# Epb41 (Protein 4.1) in Mus musculus (entries 1 to 179 of 358)

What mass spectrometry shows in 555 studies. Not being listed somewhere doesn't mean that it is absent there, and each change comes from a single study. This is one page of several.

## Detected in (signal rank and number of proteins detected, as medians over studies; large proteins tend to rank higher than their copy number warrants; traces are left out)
  reticulocytes | no. 28 of 2000 (1 study)
  blood basophils | no. 120 of 3700 (1 study)
  neural retina | no. 320 of 6200 (2 studies, 200 to 450)
  retina | no. 260 of 3000 (16 studies, middle half 180 to 390)
  lens fiber cells | no. 260 of 2300 (1 study)
  embryo head | no. 480 of 7400 (1 study)
  rectus femoris muscle | no. 340 of 2700 (1 study)
  rod photoreceptors | no. 240 of 1100 (1 study)
  triceps brachii muscle | no. 350 of 2000 (1 study)
  adipose tissue | no. 650 of 6500 (1 study)
  cone photoreceptors | no. 280 of 1100 (1 study)
  femur | no. 680 of 6200 (1 study)
  synovial fluid cells | no. 510 of 3100 (1 study)
  kidney tubules | no. 760 of 6100 (2 studies, 670 to 850)
  hematopoietic stem cells | no. 710 of 4900 (2 studies, 510 to 910)
  lens | no. 560 of 3100 (2 studies, 400 to 720)
  diaphragm | no. 800 of 6100 (1 study)
  pelvis | no. 800 of 6100 (1 study)
  neuroblastoma tumor | no. 970 of 8200 (2 studies, 600 to 1300)
  lung | no. 810 of 5400 (20 studies, middle half 540 to 1400)
  spleen | no. 910 of 6600 (11 studies, middle half 600 to 1100)
  forearm bone | no. 910 of 6400 (1 study)
  orthotopic ovarian tumor | no. 360 of 930 (1 study)
  head | no. 920 of 5800 (1 study)
  preosteoclasts | no. 910 of 5600 (1 study)
  somites | no. 1100 of 7500 (1 study)
  retinal progenitor cells | no. 860 of 4700 (1 study)
  kidney | no. 900 of 5100 (26 studies, middle half 680 to 1100)
  lineage-negative bone marrow cells | no. 800 of 4000 (1 study)
  anterior presomitic mesoderm | no. 1100 of 7500 (1 study)
  posterior presomitic mesoderm | no. 1100 of 7400 (1 study)
  muscle | no. 760 of 3500 (2 studies, 330 to 1200)
  spinal cord stem cell cultures | no. 920 of 4900 (1 study)
  right atrium | no. 1000 of 5500 (2 studies, 520 to 1500)
  neural stem cells | no. 900 of 4000 (3 studies, 770 to 2300)
  bone marrow | no. 950 of 4400 (4 studies, 710 to 1100)
  calvaria | no. 960 of 4600 (1 study)
  gonadal adipose tissue | no. 1200 of 6400 (1 study)
  embryonic cerebral cortex | no. 1100 of 6200 (2 studies, 860 to 1400)
  podocytes | no. 1300 of 7400 (1 study)
  heart | no. 950 of 3900 (29 studies, middle half 750 to 1800)
  preMegE bone marrow progenitors | no. 1100 of 4200 (1 study)
  left atrium | no. 1200 of 5300 (2 studies, 640 to 1700)
  kidney cortex | no. 680 of 1700 (2 studies, 400 to 970)
  hepatocytes | no. 1200 of 5300 (4 studies, 980 to 1800)
  neocortex | no. 1200 of 5100 (1 study)
  B cells | no. 1300 of 6000 (3 studies, 1300 to 2100)
  kidney abscess (Mus musculus with Staphylococcus aureus) | no. 760 of 2100 (1 study)
  T cells | no. 1300 of 6100 (3 studies, 940 to 3000)
  submandibular gland | no. 1000 of 3900 (1 study)
  abscess interface (Mus musculus with Staphylococcus aureus) | no. 780 of 2200 (1 study)
  blood myeloid cells | no. 1300 of 6000 (1 study)
  Ba/F3 cells | no. 1200 of 4900 (3 studies, 1100 to 1400)
  natural killer cells | no. 1200 of 4600 (1 study)
  epididymal white adipose tissue | no. 1200 of 4800 (3 studies, 610 to 2600)
  cerebral microvessels | no. 820 of 2300 (1 study)
  gastric epithelial cells | no. 1100 of 4400 (1 study)
  heart left ventricle | no. 1000 of 3500 (6 studies, 290 to 1800)
  intestinal crypts | no. 1100 of 4100 (1 study)
  IMG microglial cells | no. 1500 of 7700 (2 studies, 900 to 2200)
  lung tumor | no. 1300 of 5000 (2 studies, 660 to 1800)
  KP-1 cells | no. 1100 of 3600 (1 study)
  MH22a cells | no. 1400 of 6300 (1 study)
  blood progenitor cells | no. 1600 of 8300 (1 study)
  cerebellum | no. 1100 of 3600 (11 studies, middle half 1000 to 1200)
  small intestine | no. 1400 of 6000 (2 studies, 1200 to 1600)
  CD4+ T cells | no. 1400 of 6100 (9 studies, middle half 1200 to 2700)
  preCFU-E bone marrow progenitors | no. 1200 of 4400 (1 study)
  spleen B cells | no. 1400 of 5900 (2 studies, 940 to 1900)
  liver | no. 1300 of 4900 (78 studies, middle half 980 to 1600)
  lymph node T cells | no. 1500 of 7000 (1 study)
  Hoxb8 progenitor cells | no. 1300 of 4800 (1 study)
  colon epithelium (Mus musculus with Citrobacter rodentium) | no. 1500 of 6300 (1 study)
  naive CD8+ T cells | no. 1300 of 4700 (2 studies, 1100 to 1500)
  sublingual gland | no. 1200 of 3900 (1 study)
  left ventricle | no. 1300 of 4700 (6 studies, 500 to 1800)
  subcutaneous white adipose tissue | no. 1500 of 5900 (2 studies, 1300 to 1700)
  Th2 cells | no. 1700 of 7200 (2 studies, 1200 to 2100)
  right ventricle | no. 1400 of 4800 (4 studies, 600 to 1900)
  thymus | no. 1700 of 7800 (3 studies, 680 to 2100)
  activated splenocytes | no. 1400 of 5000 (1 study)
  tail tendon | no. 960 of 2300 (1 study)
  marginal zone B cells | no. 1400 of 4900 (1 study)
  splenic marginal zone B cells | no. 1400 of 4900 (1 study)
  embryo | no. 1600 of 5700 (1 study)
  activated CD4+ T cells | no. 1400 of 4600 (2 studies, 1200 to 1700)
  brown adipose tissue | no. 1400 of 4500 (8 studies, middle half 880 to 1600)
  bone marrow inflammatory monocytes | no. 1800 of 6700 (1 study)
  immortalized bone marrow-derived macrophages | no. 1500 of 4800 (4 studies, 1100 to 2600)
  cancer-associated fibroblasts | no. 1600 of 5500 (1 study)
  naive CD4+ T cells | no. 1300 of 3500 (4 studies, 830 to 2000)
  gastrocnemius muscle | no. 1400 of 4100 (3 studies, 1400 to 2000)
  macrophages | no. 1600 of 5500 (2 studies, 1400 to 1900)
  KPK cells | no. 1300 of 3700 (1 study)
  fetal liver HSPCs | no. 1400 of 3800 (1 study)
  dorsal root ganglion macrophages | no. 970 of 1900 (1 study)
  activated B cells | no. 2000 of 7800 (2 studies, 1900 to 2100)
  forebrain | no. 2000 of 7600 (1 study)
  spinal cord macrophages | no. 2100 of 8400 (1 study)
  aorta | no. 1500 of 4400 (3 studies, 310 to 1800)
  Th17 cells | no. 1600 of 4600 (2 studies, 1100 to 2100)
  J774A.1 cells | no. 1800 of 5900 (1 study)
  blood plasma | no. 1000 of 1900 (2 studies, 870 to 1200)
  RAW264.7 cells (Mus musculus with Streptococcus suis) | no. 1300 of 2800 (1 study)
  brain | no. 1900 of 6100 (19 studies, middle half 1500 to 2600)
  liver sinusoidal endothelial cells | no. 2000 of 6500 (1 study)
  Hoxb8-derived macrophages | no. 1600 of 4300 (1 study)
  CD8+ T cells | no. 2000 of 6600 (13 studies, middle half 1600 to 2200)
  cardiomyocytes | no. 1900 of 5800 (2 studies, 1600 to 2100)
  large intestine | no. 2100 of 7300 (1 study)
  B16-F10 cells | no. 2200 of 7400 (1 study)
  soleus muscle | no. 1800 of 4800 (5 studies, 600 to 2100)
  B16 cells | no. 1900 of 5600 (1 study)
  skeletal muscle | no. 1600 of 3700 (11 studies, middle half 1100 to 1800)
  primary hepatocytes | no. 1800 of 4900 (2 studies, 1600 to 2000)
  brain endothelial cells | no. 1700 of 4300 (5 studies, 1000 to 1800)
  bone marrow-derived macrophages | no. 1900 of 5100 (9 studies, middle half 1700 to 2200)
  leukemia stem cells | no. 2000 of 6100 (2 studies, 2000 to 2100)
  tendon | no. 1600 of 3600 (1 study)
  visceral adipose tissue | no. 2100 of 6300 (2 studies, 2000 to 2200)
  MutuDC cells | no. 2100 of 6400 (1 study)
  pancreas | no. 2300 of 7400 (2 studies, 1900 to 2700)
  immortalized macrophages | no. 1900 of 4900 (1 study)
  Hoxb8-derived neutrophils | no. 1700 of 3900 (1 study)
  intestinal epithelial cells | no. 2300 of 7300 (1 study)
  cortical neurons | no. 2100 of 6000 (5 studies, 1700 to 2500)
  liver endothelial cells | no. 1700 of 4100 (1 study)
  NIH-3T3 cells | no. 2100 of 6200 (2 studies, 1100 to 3100)
  AML cells | no. 2000 of 5600 (1 study)
  Paneth cells (Mus musculus with Salmonella enterica) | no. 1900 of 4600 (1 study)
  Paneth cells | no. 1900 of 4600 (1 study)
  prostate | no. 1500 of 3100 (2 studies, 1400 to 1700)
  Purkinje cells | no. 1500 of 2600 (1 study)
  circle of Willis | no. 1800 of 4000 (1 study)
  frontal cortex | no. 2100 of 5400 (2 studies, 1600 to 2700)
  sperm | no. 2000 of 4600 (2 studies, 1700 to 2200)
  LM3 cells | no. 2200 of 5800 (1 study)
  bone marrow neutrophils | no. 1900 of 4100 (2 studies, 1700 to 2000)
  peritoneal mast cells | no. 2000 of 4700 (1 study)
  lung neutrophils | no. 1900 of 4000 (2 studies, 1700 to 2100)
  subcutaneous adipose tissue | no. 2400 of 6200 (2 studies, 2200 to 2600)
  MIN6 cells | no. 2800 of 8300 (1 study)
  colon epithelial cells | no. 2300 of 5800 (4 studies, 1700 to 3000)
  peritoneal exudate cells | no. 2100 of 4700 (1 study)
  stomach | no. 2700 of 7700 (3 studies, 1700 to 3300)
  BV-2 cells | no. 2400 of 6200 (3 studies, 1900 to 3800)
  peritoneal macrophages | no. 2500 of 6800 (1 study)
  thoracic aorta | no. 2700 of 7900 (1 study)
  Hoxb8-FL cells | no. 1600 of 2600 (1 study)
  BMA3.1A7 cells | no. 2300 of 5500 (1 study)
  RAW264.7 cells | no. 2200 of 5100 (4 studies, 1200 to 2800)
  bone marrow monocytes | no. 2000 of 4100 (1 study)
  pancreatic islets | no. 2900 of 8400 (3 studies, 2700 to 4100)
  hematopoietic progenitor cells | no. 2600 of 6600 (1 study)
  pre-B cells | no. 1700 of 3000 (2 studies, 1600 to 1800)
  tibialis anterior muscle | no. 1600 of 2500 (2 studies, 1100 to 2000)
  late 2-cell embryo | no. 2300 of 5200 (2 studies, 2200 to 2400)
  mast cells | no. 2600 of 6600 (1 study)
  alveolar type 2 cells | no. 2000 of 3700 (1 study)
  Neuro-2a cells | no. 2700 of 7200 (2 studies, 1900 to 3600)
  glomerulus | no. 2300 of 5100 (4 studies, 1200 to 4200)
  splenic red pulp macrophages | no. 2600 of 6400 (1 study)
  intestinal organoids | no. 2400 of 5300 (2 studies, 1800 to 3000)
  hepatoma cells | no. 3000 of 8600 (1 study)
  thalamus | no. 3100 of 8800 (1 study)
  striatum | no. 2700 of 6500 (5 studies, 1700 to 3200)
  proximal colon | no. 2600 of 5900 (1 study)
  hippocampal neurons | no. 3000 of 8000 (1 study)
  cytotoxic T cells | no. 2700 of 6600 (5 studies, 2100 to 3500)
  reprogrammed hepatocytes | no. 2100 of 3800 (1 study)
  bone marrow pro/pre-B cells | no. 2200 of 4200 (1 study)
  distal colon | no. 2800 of 6000 (1 study)
  pancreatic epithelial cells | no. 2600 of 5400 (1 study)
  T-cell blasts | no. 2300 of 4100 (1 study)
  olfactory bulb | no. 2600 of 5200 (2 studies, 2400 to 2800)
  blastocyst | no. 2400 of 4400 (3 studies, 1400 to 3400)
  colon | no. 3300 of 8200 (4 studies, 800 to 4300)
  quadriceps muscle | no. 2000 of 3100 (3 studies, 1400 to 2100)
  spinal cord | no. 2100 of 3400 (4 studies, 790 to 2400)